# Complex IV inhibitor ADDA 5 versus vehicle in human NALM6 leukemia cells: polar metabolites

NALM6 B-cell acute lymphoblastic leukemia cells were treated with 10 µM ADDA 5, an inhibitor of cytochrome c oxidase (respiratory complex IV), or vehicle for 24 hours. Respiration supports aspartate synthesis and the oxidation of cytosolic NADH in proliferating cells.

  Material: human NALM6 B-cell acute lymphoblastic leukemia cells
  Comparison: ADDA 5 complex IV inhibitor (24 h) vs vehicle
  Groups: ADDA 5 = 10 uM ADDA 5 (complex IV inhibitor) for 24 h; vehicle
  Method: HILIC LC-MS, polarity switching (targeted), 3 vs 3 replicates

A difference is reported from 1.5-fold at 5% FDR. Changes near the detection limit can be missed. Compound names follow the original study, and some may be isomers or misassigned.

Of 58 compounds tested, 3 were higher and 3 lower in “ADDA 5” than in “vehicle”.

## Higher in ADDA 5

| Compound | Fold | Same direction in |
| --- | --- | --- |
| Glycerol 3-phosphate | 2.2× | 3/3 |
| IMP | 1.8× | 3/3 |
| Hypoxanthine | 1.5× | 3/3 |

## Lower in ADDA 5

| Compound | Fold | Same direction in |
| --- | --- | --- |
| Ureidosuccinic acid | 3.5× | 3/3 |
| Aspartic acid | 2.3× | 3/3 |
| myo-Inositol | 1.7× | 3/3 |

Aspartic acid falls, as expected when respiration is limited, while glycerol 3-phosphate, IMP and hypoxanthine rise.